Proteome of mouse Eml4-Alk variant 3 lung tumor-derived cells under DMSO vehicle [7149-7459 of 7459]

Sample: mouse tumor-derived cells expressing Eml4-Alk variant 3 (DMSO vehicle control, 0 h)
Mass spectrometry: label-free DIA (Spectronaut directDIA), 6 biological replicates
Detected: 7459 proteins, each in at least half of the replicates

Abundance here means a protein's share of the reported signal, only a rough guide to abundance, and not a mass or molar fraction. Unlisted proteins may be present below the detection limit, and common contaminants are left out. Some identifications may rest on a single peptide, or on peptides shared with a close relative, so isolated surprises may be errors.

| gene | description | amount (ppm) | detected in |
| --- | --- | --- | --- |
| Stk16 | Serine/threonine-protein kinase 16 | 1.4 | 6/6 |
| Ace | Angiotensin-converting enzyme | 1.4 | 5/6 |
| Mt1 | Metallothionein-1 | 1.4 | 5/6 |
| Tysnd1 | Peroxisomal leader peptide-processing protease | 1.4 | 6/6 |
| Pcgf5 | Polycomb group RING finger protein 5 | 1.4 | 6/6 |
| Whr1 | Winged helix repair factor 1 | 1.4 | 5/6 |
| Dync2i2 | Cytoplasmic dynein 2 intermediate chain 2 | 1.4 | 6/6 |
| Rexo1 | RNA exonuclease 1 homolog | 1.4 | 6/6 |
| Plcd1 | 1-phosphatidylinositol 4,5-bisphosphate phosphodiesterase delta-1 | 1.4 | 5/6 |
| Gstk1 | Glutathione S-transferase kappa 1 | 1.4 | 4/6 |
| Atpsckmt | ATP synthase subunit C lysine N-methyltransferase | 1.4 | 6/6 |
| Rbsn | Rabenosyn-5 | 1.4 | 6/6 |
| Rbm4b | RNA-binding protein 4B | 1.4 | 5/6 |
| Evl | Ena/VASP-like protein | 1.4 | 6/6 |
| Inpp4a | Inositol polyphosphate-4-phosphatase type I A | 1.4 | 6/6 |
| Dolpp1 | Dolichyldiphosphatase 1 | 1.4 | 6/6 |
| Alkbh2 | DNA oxidative demethylase ALKBH2 | 1.3 | 6/6 |
| Shroom1 | Protein Shroom1 | 1.3 | 6/6 |
| Cxcl3 | C-X-C motif chemokine 3 | 1.3 | 3/6 |
| Pear1 | Platelet endothelial aggregation receptor 1 | 1.3 | 5/6 |
| Gzf1 | GDNF-inducible zinc finger protein 1 | 1.3 | 6/6 |
| Ift56 | Intraflagellar transport protein 56 | 1.3 | 6/6 |
| Myo7a | Unconventional myosin-VIIa | 1.3 | 6/6 |
| Prkab2 | 5'-AMP-activated protein kinase subunit beta-2 | 1.3 | 5/6 |
| Fam118b | Protein FAM118B | 1.3 | 6/6 |
| Hdhd5 | Haloacid dehalogenase-like hydrolase domain-containing 5 | 1.3 | 4/6 |
| Wnk4 | Serine/threonine-protein kinase WNK4 | 1.3 | 5/6 |
| Cyp39a1 | 24-hydroxycholesterol 7-alpha-hydroxylase | 1.3 | 5/6 |
| Plscr2 | Phospholipid scramblase 2 | 1.3 | 6/6 |
| Chchd7 | Coiled-coil-helix-coiled-coil-helix domain-containing protein 7 | 1.3 | 3/6 |
| Zfp62 | Zinc finger protein 62 | 1.3 | 6/6 |
| Nsd1 | Histone-lysine N-methyltransferase, H3 lysine-36-specific | 1.3 | 6/6 |
| Ptov1 | Prostate tumor-overexpressed gene 1 protein homolog | 1.3 | 5/6 |
| Zfp651 | Zinc finger protein 651 | 1.3 | 5/6 |
| Zc3h12a | Endoribonuclease ZC3H12A | 1.3 | 6/6 |
| Wdr19 | WD repeat-containing protein 19 | 1.3 | 4/6 |
| Mfsd3 | Major facilitator superfamily domain-containing protein 3 | 1.3 | 6/6 |
| Topors | E3 ubiquitin-protein ligase Topors | 1.3 | 6/6 |
| Pgm5 | Phosphoglucomutase-like protein 5 | 1.3 | 3/6 |
| Zfp825 | Zinc finger protein 825 | 1.3 | 6/6 |
| Tm2d2 | TM2 domain-containing protein 2 | 1.2 | 6/6 |
| Nudt7 | Peroxisomal coenzyme A diphosphatase NUDT7 | 1.2 | 6/6 |
| Rnasek | Ribonuclease kappa | 1.2 | 3/6 |
| Apcdd1 | Protein APCDD1 | 1.2 | 5/6 |
| Bnip3l | BCL2/adenovirus E1B 19 kDa protein-interacting protein 3-like | 1.2 | 6/6 |
| Tbc1d20 | TBC1 domain family member 20 | 1.2 | 4/6 |
| Kctd12b | Potassium channel tetramerisation domain-containing 12b | 1.2 | 4/6 |
| Col6a2 | Collagen alpha-2(VI) chain | 1.2 | 3/6 |
| Cyp4f16 | Cytochrome P450 CYP4F16 | 1.2 | 6/6 |
| Birc5 | Baculoviral IAP repeat-containing protein 5 | 1.2 | 6/6 |
| Mtmr4 | Phosphatidylinositol-3,5-bisphosphate 3-phosphatase MTMR4 | 1.2 | 5/6 |
| Ddx19b | RNA helicase | 1.2 | 6/6 |
| Meltf | Melanotransferrin | 1.2 | 4/6 |
| Cradd | Death domain-containing protein CRADD | 1.2 | 6/6 |
| Aldh3b1 | Aldehyde dehydrogenase family 3 member B1 | 1.2 | 5/6 |
| Dolk | Dolichol kinase | 1.2 | 4/6 |
| Sav1 | Protein salvador homolog 1 | 1.2 | 6/6 |
| Haghl | Hydroxyacylglutathione hydrolase-like protein | 1.2 | 5/6 |
| Trim11 | E3 ubiquitin-protein ligase TRIM11 | 1.2 | 5/6 |
| Rhbdf1 | Inactive rhomboid protein 1 | 1.2 | 4/6 |
| Srd5a3 | Polyprenal reductase | 1.2 | 4/6 |
| Q9CRC3 | UPF0235 protein C15orf40 homolog | 1.2 | 5/6 |
| Arhgef10 | Rho guanine nucleotide exchange factor 10 | 1.2 | 5/6 |
| Alpl | Alkaline phosphatase, tissue-nonspecific isozyme | 1.2 | 6/6 |
| Fgd4 | FYVE, RhoGEF and PH domain-containing protein 4 | 1.2 | 3/6 |
| Efcab7 | EF-hand calcium-binding domain-containing protein 7 | 1.2 | 4/6 |
| Pyroxd1 | Pyridine nucleotide-disulfide oxidoreductase domain-containing protein 1 | 1.2 | 6/6 |
| Nacc2 | Nucleus accumbens-associated protein 2 | 1.2 | 6/6 |
| Gdpd5 | Glycerophosphodiester phosphodiesterase domain-containing protein 5 | 1.2 | 5/6 |
| Gtf2h1 | General transcription factor IIH subunit 1 | 1.2 | 6/6 |
| Pnpla7 | Patatin-like phospholipase domain-containing protein 7 | 1.2 | 6/6 |
| Card19 | Caspase recruitment domain-containing protein 19 | 1.2 | 6/6 |
| Tmem184b | Transmembrane protein 184B | 1.2 | 3/6 |
| Ap3m2 | AP-3 complex subunit mu-2 | 1.2 | 3/6 |
| Ubtd1 | Ubiquitin domain-containing protein 1 | 1.2 | 5/6 |
| Mecom | Histone-lysine N-methyltransferase MECOM | 1.2 | 5/6 |
| Pet100 | Protein PET100 homolog, mitochondrial | 1.1 | 6/6 |
| Nhsl2 | NHS-like protein 2 | 1.1 | 5/6 |
| Glipr2 | Golgi-associated plant pathogenesis-related protein 1 | 1.1 | 6/6 |
| As3mt | Arsenite methyltransferase | 1.1 | 3/6 |
| Septin5 | Septin-5 | 1.1 | 6/6 |
| H2-T23 | H-2 class I histocompatibility antigen, D-37 alpha chain | 1.1 | 5/6 |
| Plpp6 | Polyisoprenoid diphosphate/phosphate phosphohydrolase PLPP6 | 1.1 | 5/6 |
| Zfyve26 | Zinc finger FYVE domain-containing protein 26 | 1.1 | 6/6 |
| Inip | SOSS complex subunit C | 1.1 | 6/6 |
| Trmt13 | tRNA:m(4)X modification enzyme TRM13 homolog | 1.1 | 6/6 |
| Osgepl1 | tRNA N6-adenosine threonylcarbamoyltransferase, mitochondrial | 1.1 | 3/6 |
| Zdhhc21 | Palmitoyltransferase ZDHHC21 | 1.1 | 4/6 |
| Zbtb14 | Zinc finger and BTB domain-containing protein 14 | 1.1 | 6/6 |
| Dnajc14 | DnaJ homolog subfamily C member 14 | 1.1 | 5/6 |
| Dgkz | Diacylglycerol kinase zeta | 1.1 | 4/6 |
| Osbpl7 | Oxysterol-binding protein | 1.1 | 6/6 |
| Q9D7E4 | UPF0449 protein C19orf25 homolog | 1.1 | 6/6 |
| Dipk1a | Divergent protein kinase domain 1A | 1.1 | 5/6 |
| Uros | Uroporphyrinogen-III synthase | 1.1 | 4/6 |
| Zbtb20 | Zinc finger and BTB domain-containing protein 20 | 1 | 6/6 |
| R3hdm4 | R3H domain-containing protein 4 | 1 | 6/6 |
| F13a1 | Coagulation factor XIII A chain | 1 | 6/6 |
| Nefm | Neurofilament medium polypeptide | 1 | 3/6 |
| Ston2 | Stonin-2 | 1 | 4/6 |
| Stk11ip | Serine/threonine-protein kinase 11-interacting protein | 1 | 6/6 |
| Mpg | DNA-3-methyladenine glycosylase | 1 | 6/6 |
| Phf12 | PHD finger protein 12 | 1 | 5/6 |
| Klhl25 | Kelch-like protein 25 | 1 | 6/6 |
| Dock5 | Dedicator of cytokinesis protein 5 | 0.99 | 6/6 |
| Rad51ap1 | RAD51-associated protein 1 | 0.99 | 4/6 |
| Bicc1 | Protein bicaudal C homolog 1 | 0.98 | 3/6 |
| Rest | RE1-silencing transcription factor | 0.97 | 6/6 |
| Hydin | Hydrocephalus-inducing protein | 0.97 | 5/6 |
| Rfxap | Regulatory factor X-associated protein | 0.97 | 5/6 |
| Gpr180 | Integral membrane protein GPR180 | 0.96 | 4/6 |
| Myo9a | Unconventional myosin-IXa | 0.96 | 5/6 |
| Slc19a2 | Thiamine transporter 1 | 0.95 | 6/6 |
| Zfp617 | Zfp617 protein | 0.95 | 6/6 |
| Mical3 | [F-actin]-monooxygenase MICAL3 | 0.95 | 6/6 |
| Cntrl | Centriolin | 0.94 | 6/6 |
| Col4a5 | Collagen, type IV, alpha 5 | 0.94 | 5/6 |
| Rhbdd1 | Rhomboid-related protein 4 | 0.94 | 4/6 |
| Cthrc1 | Collagen triple helix repeat-containing protein 1 | 0.94 | 3/6 |
| Plekhg2 | Pleckstrin homology domain-containing family G member 2 | 0.94 | 4/6 |
| Runx3 | Runt-related transcription factor 3 | 0.93 | 3/6 |
| Id3 | DNA-binding protein inhibitor ID-3 | 0.93 | 5/6 |
| Ifi214/Pyhin1 | Pyrin and HIN domain-containing protein 1-like | 0.93 | 3/6 |
| Pxmp4 | Peroxisomal membrane protein 4 | 0.92 | 6/6 |
| Znf513 | Zinc finger protein 513 | 0.92 | 5/6 |
| Kmt5a | N-lysine methyltransferase KMT5A | 0.92 | 4/6 |
| Nhsl1 | NHS-like protein 1 | 0.92 | 4/6 |
| Zbtb21 | Zinc finger and BTB domain-containing 21 | 0.92 | 3/6 |
| Med13l | Mediator of RNA polymerase II transcription subunit 13-like | 0.91 | 5/6 |
| Smpd3 | Sphingomyelin phosphodiesterase 3 | 0.91 | 4/6 |
| Crim1 | Cysteine-rich motor neuron 1 protein | 0.91 | 6/6 |
| Sox13 | Transcription factor SOX-13 | 0.9 | 6/6 |
| Ccdc28a | Coiled-coil domain-containing 28A | 0.9 | 3/6 |
| Wtip | Wilms tumor protein 1-interacting protein | 0.89 | 4/6 |
| Igfbp2 | Insulin-like growth factor-binding protein 2 | 0.89 | 4/6 |
| Kctd3 | BTB/POZ domain-containing protein KCTD3 | 0.87 | 4/6 |
| Zscan21 | Zinc finger and SCAN domain-containing protein 21 | 0.87 | 5/6 |
| Mtbp | Mdm2-binding protein | 0.87 | 5/6 |
| Usp12 | Ubiquitin carboxyl-terminal hydrolase 12 | 0.86 | 4/6 |
| Iqce | IQ domain-containing protein E | 0.85 | 3/6 |
| Alg12 | Dol-P-Man:Man(7)GlcNAc(2)-PP-Dol alpha-1,6-mannosyltransferase | 0.85 | 5/6 |
| Abcd4 | Lysosomal cobalamin transporter ABCD4 | 0.85 | 6/6 |
| Dclk1 | Serine/threonine-protein kinase DCLK1 | 0.84 | 4/6 |
| Zfp180 | Zinc finger protein 180 | 0.84 | 6/6 |
| Stard5 | StAR-related lipid transfer protein 5 | 0.84 | 5/6 |
| Znf106 | Zinc finger protein 106 | 0.84 | 6/6 |
| Pja2 | E3 ubiquitin-protein ligase Praja-2 | 0.84 | 5/6 |
| Pdgfra | Platelet-derived growth factor receptor alpha | 0.84 | 4/6 |
| Trex1 | Three-prime repair exonuclease 1 | 0.83 | 5/6 |
| Pot1 | Protection of telomeres protein 1 | 0.83 | 4/6 |
| Cln3 | Battenin | 0.82 | 6/6 |
| Tubgcp5 | Gamma-tubulin complex component 5 | 0.8 | 6/6 |
| Ets1 | Protein C-ets-1 | 0.8 | 5/6 |
| Six5 | Homeobox protein SIX5 | 0.8 | 5/6 |
| Plekho1 | Pleckstrin homology domain-containing family O member 1 | 0.8 | 5/6 |
| Lcn2 | Neutrophil gelatinase-associated lipocalin | 0.79 | 3/6 |
| Zfp64 | Zinc finger protein 64 | 0.79 | 6/6 |
| Brf1 | Transcription factor IIIB 90 kDa subunit | 0.78 | 5/6 |
| Gen1 | Flap endonuclease GEN homolog 1 | 0.77 | 6/6 |
| Dnajc16 | DnaJ homolog subfamily C member 16 | 0.77 | 6/6 |
| Dnajb9 | DnaJ homolog subfamily B member 9 | 0.77 | 3/6 |
| Paip2b | Polyadenylate-binding protein-interacting protein 2B | 0.76 | 5/6 |
| Cldn18 | Claudin-18 | 0.76 | 3/6 |
| Neb | Nebulin | 0.75 | 3/6 |
| Mark4 | MAP/microtubule affinity-regulating kinase 4 | 0.75 | 5/6 |
| Mtg2 | Mitochondrial ribosome-associated GTPase 2 | 0.73 | 4/6 |
| Gata4 | Transcription factor GATA-4 | 0.73 | 4/6 |
| Tbc1d7 | TBC1 domain family member 7 | 0.72 | 3/6 |
| Ggact | Gamma-glutamylaminecyclotransferase | 0.71 | 5/6 |
| Larp1b | La ribonucleoprotein domain family, member 1B | 0.71 | 6/6 |
| Gap43 | Neuromodulin | 0.71 | 3/6 |
| Ccdc186 | Coiled-coil domain-containing protein 186 | 0.7 | 6/6 |
| Mmab | Corrinoid adenosyltransferase MMAB | 0.69 | 4/6 |
| Rgp1 | RAB6A-GEF complex partner protein 2 | 0.69 | 4/6 |
| Higd2a | HIG1 domain family member 2A | 0.69 | 3/6 |
| Mcpt8 | Mast cell protease 8 | 0.69 | 5/6 |
| Ndufaf8 | NADH dehydrogenase [ubiquinone] 1 alpha subcomplex assembly factor 8 | 0.68 | 6/6 |
| Slc30a4 | Probable proton-coupled zinc antiporter SLC30A4 | 0.68 | 4/6 |
| Rftn2 | Raftlin-2 | 0.67 | 3/6 |
| Znf276 | Zinc finger protein 276 | 0.67 | 6/6 |
| Ift57 | Intraflagellar transport protein 57 homolog | 0.67 | 4/6 |
| Tet2 | Methylcytosine dioxygenase TET2 | 0.65 | 4/6 |
| Ttc39c | Tetratricopeptide repeat protein 39C | 0.65 | 3/6 |
| Gcnt3 | Beta-1,3-galactosyl-O-glycosyl-glycoprotein beta-1,6-N-acetylglucosaminyltransferase 3 | 0.65 | 5/6 |
| Zfp9 | Zinc finger protein 9 | 0.64 | 6/6 |
| Ppp1r1b | Protein phosphatase 1 regulatory subunit 1B | 0.64 | 5/6 |
| Spp2 | Secreted phosphoprotein 24 | 0.64 | 3/6 |
| Retsat | All-trans-retinol 13,14-reductase | 0.64 | 3/6 |
| Tnrc18 | Trinucleotide repeat-containing gene 18 protein | 0.64 | 6/6 |
| Angptl4 | Angiopoietin-related protein 4 | 0.64 | 5/6 |
| Gtf3a | Transcription factor IIIA | 0.64 | 4/6 |
| 1700009N14Rik | GTP-binding nuclear protein Ran | 0.63 | 3/6 |
| Rnaseh1 | Ribonuclease H1 | 0.63 | 4/6 |
| Dcun1d4 | DCN1-like protein 4 | 0.62 | 4/6 |
| Gmeb1 | Glucocorticoid modulatory element-binding protein 1 | 0.61 | 3/6 |
| Ing3 | Inhibitor of growth protein 3 | 0.61 | 4/6 |
| Sarg | Specifically androgen-regulated gene protein | 0.6 | 3/6 |
| Tti2 | TELO2-interacting protein 2 | 0.6 | 4/6 |
| Nupr1 | Nuclear protein 1 | 0.59 | 4/6 |
| Tspan2 | Tetraspanin-2 | 0.59 | 6/6 |
| Epc1 | Enhancer of polycomb homolog 1 | 0.59 | 6/6 |
| Zbed3 | Zinc finger BED domain-containing protein 3 | 0.59 | 3/6 |
| Zfp334 | Zinc finger protein 334 | 0.59 | 6/6 |
| Adgrg6 | Adhesion G-protein coupled receptor G6 | 0.59 | 4/6 |
| Mtmr11 | Myotubularin-related protein 11 | 0.59 | 5/6 |
| Znf865 | Zinc finger protein 865 | 0.58 | 6/6 |
| Gdf15 | Growth/differentiation factor 15 | 0.58 | 3/6 |
| Sypl | Synaptophysin-like protein | 0.57 | 5/6 |
| Fam20c | Extracellular serine/threonine protein kinase FAM20C | 0.57 | 3/6 |
| Fbxo42 | F-box only protein 42 | 0.56 | 5/6 |
| Jcad | Junctional cadherin 5-associated protein | 0.55 | 4/6 |
| Herpud1 | Homocysteine-responsive endoplasmic reticulum-resident ubiquitin-like domain member 1 protein | 0.55 | 6/6 |
| Cgref1 | Cell growth regulator with EF hand domain protein 1 | 0.55 | 6/6 |
| Dgkd | Diacylglycerol kinase delta | 0.55 | 4/6 |
| Ern1 | Serine/threonine-protein kinase/endoribonuclease IRE1 | 0.53 | 6/6 |
| Slc2a8 | Solute carrier family 2, facilitated glucose transporter member 8 | 0.53 | 3/6 |
| Efcab14 | EF-hand calcium-binding domain-containing protein 14 | 0.53 | 4/6 |
| Fuca2 | Plasma alpha-L-fucosidase | 0.52 | 4/6 |
| Arg2 | Arginase-2, mitochondrial | 0.52 | 4/6 |
| Nbeal2 | Neurobeachin-like protein 2 | 0.52 | 6/6 |
| Tifa | TRAF-interacting protein with FHA domain-containing protein A | 0.51 | 4/6 |
| Tspan9 | Tetraspanin-9 | 0.51 | 3/6 |
| Ndst2 | Bifunctional heparan sulfate N-deacetylase/N-sulfotransferase 2 | 0.51 | 5/6 |
| Dhtkd1 | 2-oxoadipate dehydrogenase complex component E1 | 0.51 | 3/6 |
| Zfp275 | Zinc finger protein 275 | 0.51 | 6/6 |
| Gbp9 | Guanylate-binding protein 9 | 0.5 | 3/6 |
| Gba2 | Non-lysosomal glucosylceramidase | 0.5 | 4/6 |
| Cpb2 | Carboxypeptidase B2 | 0.5 | 3/6 |
| Gramd1a | Protein Aster-A | 0.49 | 4/6 |
| Dzip3 | E3 ubiquitin-protein ligase DZIP3 | 0.48 | 5/6 |
| Pex10 | Peroxisome biogenesis factor 10 | 0.48 | 5/6 |
| Leprotl1 | Leptin receptor overlapping transcript-like 1 | 0.48 | 3/6 |
| Slc6a8 | Sodium- and chloride-dependent creatine transporter 1 | 0.48 | 3/6 |
| Sipa1l2 | Signal-induced proliferation-associated 1-like protein 2 | 0.48 | 4/6 |
| Soat2 | Sterol O-acyltransferase 2 | 0.47 | 3/6 |
| Mindy2 | Ubiquitin carboxyl-terminal hydrolase MINDY-2 | 0.47 | 5/6 |
| Pdx1 | Pancreas/duodenum homeobox protein 1 | 0.46 | 3/6 |
| Bach1 | Transcription regulator protein BACH1 | 0.46 | 4/6 |
| Rsrp1 | Arginine/serine-rich protein 1 | 0.46 | 4/6 |
| Gm27021 | Predicted gene, 27021 | 0.45 | 4/6 |
| Chmp4c | Charged multivesicular body protein 4c | 0.44 | 4/6 |
| Mysm1 | Deubiquitinase MYSM1 | 0.44 | 3/6 |
| Tspan11 | Tetraspanin-11 | 0.44 | 3/6 |
| Trim41 | E3 ubiquitin-protein ligase TRIM41 | 0.43 | 5/6 |
| Bcorl1 | BCL-6 corepressor-like protein 1 | 0.43 | 6/6 |
| Nfkbie | NF-kappa-B inhibitor epsilon | 0.43 | 5/6 |
| Nek1 | Serine/threonine-protein kinase Nek1 | 0.42 | 6/6 |
| Psen2 | Presenilin-2 | 0.42 | 4/6 |
| Jun | Transcription factor Jun | 0.4 | 4/6 |
| Lpar2 | Lysophosphatidic acid receptor 2 | 0.4 | 6/6 |
| Mtx3 | Metaxin | 0.4 | 3/6 |
| Cenpo | Centromere protein O | 0.39 | 4/6 |
| Dot1l | Histone-lysine N-methyltransferase, H3 lysine-79 specific | 0.38 | 5/6 |
| Tmem143 | Transmembrane protein 143 | 0.38 | 5/6 |
| Aig1 | Androgen-induced gene 1 protein | 0.37 | 5/6 |
| Slc9a7 | Sodium/hydrogen exchanger 7 | 0.37 | 4/6 |
| Vsig10 | V-set and immunoglobulin domain-containing protein 10 | 0.37 | 3/6 |
| Ssh2 | Protein phosphatase Slingshot homolog 2 | 0.36 | 4/6 |
| C1ra | Complement C1r-A subcomponent | 0.35 | 4/6 |
| Rnf41 | E3 ubiquitin-protein ligase NRDP1 | 0.31 | 6/6 |
| Mettl27 | Methyltransferase-like 27 | 0.31 | 5/6 |
| Sgsm3 | Small G protein signaling modulator 3 | 0.3 | 3/6 |
| Siae | Sialate O-acetylesterase | 0.3 | 3/6 |
| Syt7 | Synaptotagmin-7 | 0.29 | 3/6 |
| Cep85 | Centrosomal protein of 85 kDa | 0.28 | 4/6 |
| Cdc42bpg | Serine/threonine-protein kinase MRCK gamma | 0.28 | 3/6 |
| Hebp2 | Heme-binding protein 2 | 0.28 | 4/6 |
| Tcaf1 | TRPM8 channel-associated factor 1 | 0.28 | 4/6 |
| Lrif1 | Ligand-dependent nuclear receptor-interacting factor 1 | 0.27 | 5/6 |
| Oma1 | Metalloendopeptidase OMA1, mitochondrial | 0.27 | 4/6 |
| Klra2 | Killer cell lectin-like receptor 2 | 0.26 | 5/6 |
| Cgn | Cingulin | 0.26 | 4/6 |
| Csnk2a2ip | Casein kinase II subunit alpha'-interacting protein | 0.24 | 3/6 |
| Clba1 | Uncharacterized protein CLBA1 | 0.23 | 4/6 |
| Eeig2 | EEIG family member 2 | 0.23 | 4/6 |
| Msl3 | MSL complex subunit 3 | 0.23 | 4/6 |
| Arhgef39 | Rho guanine nucleotide exchange factor 39 | 0.22 | 3/6 |
| Abcb11 | Bile salt export pump | 0.21 | 4/6 |
| Cntrob | Centrobin | 0.21 | 3/6 |
| Ice1 | Little elongation complex subunit 1 | 0.2 | 5/6 |
| Zcchc3 | Zinc finger CCHC domain-containing protein 3 | 0.2 | 3/6 |
| Zranb3 | DNA annealing helicase and endonuclease ZRANB3 | 0.19 | 5/6 |
| Q8BGN9 | Required for drug-induced death protein 1 | 0.19 | 4/6 |
| Plxna3 | Plexin-A3 | 0.19 | 4/6 |
| Cdca3 | Cell division cycle-associated protein 3 | 0.18 | 4/6 |
| Edil3 | EGF-like repeat and discoidin I-like domain-containing protein 3 | 0.18 | 3/6 |
| Enc1 | Ectoderm-neural cortex protein 1 | 0.18 | 4/6 |
| R3hcc1 | R3H and coiled-coil domain-containing protein 1 | 0.18 | 4/6 |
| Tcp11l2 | T-complex protein 11-like protein 2 | 0.17 | 3/6 |
| Patj | InaD-like protein | 0.17 | 3/6 |
| Sh2d4a | SH2 domain-containing protein 4A | 0.17 | 4/6 |
| Hhip | Hedgehog-interacting protein | 0.17 | 3/6 |
| Mpzl2 | Myelin protein zero-like protein 2 | 0.16 | 4/6 |
| Thsd4 | Thrombospondin type-1 domain-containing protein 4 | 0.16 | 3/6 |
| Vasn | Vasorin | 0.16 | 3/6 |
| Atl1 | Atlastin-1 | 0.16 | 3/6 |
| Dmbt1 | Scavenger receptor cysteine-rich domain-containing protein DMBT1 | 0.16 | 3/6 |
| Znhit1 | Zinc finger HIT domain-containing protein 1 | 0.15 | 4/6 |
| Dcaf4 | DDB1 and CUL4-associated factor 4 | 0.14 | 4/6 |
| Apc | Adenomatous polyposis coli protein | 0.13 | 3/6 |
| Foxf2 | Forkhead box protein F2 | 0.12 | 3/6 |
| Tnrc6c | Trinucleotide repeat-containing gene 6C protein | 0.08 | 5/6 |
| Stx2 | Syntaxin-2 | 0.078 | 4/6 |
| Bcl7a | B-cell CLL/lymphoma 7 protein family member A | 0.077 | 3/6 |
| Naprt | Nicotinate phosphoribosyltransferase | 0.072 | 3/6 |
| Cyp1a1 | Cytochrome P450 1A1 | 0.07 | 3/6 |
| BC024063 | cDNA sequence BC024063 | 0.066 | 4/6 |
| E430018J23Rik | RIKEN cDNA E430018J23 gene | 0.058 | 4/6 |
| Inafm2 | InaF motif-containing 2 | 0.054 | 3/6 |
| 6030458C11Rik | UPF0489 protein C5orf22 homolog | 0.033 | 3/6 |
| St7 | Suppressor of tumorigenicity 7 protein | 0.032 | 3/6 |